Title: Tfrc (Transferrin receptor protein 1) in Cricetulus griseus [G3GSM5]

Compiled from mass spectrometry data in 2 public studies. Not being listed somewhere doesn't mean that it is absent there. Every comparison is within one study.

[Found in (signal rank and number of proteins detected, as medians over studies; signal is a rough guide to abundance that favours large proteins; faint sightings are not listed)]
  V79 cells — #74 of 2200 (1 study)
  CHO-K1GS cells — #130 of 4700 (1 study)
  CHO-K1 cells — #450 of 4400 (1 study)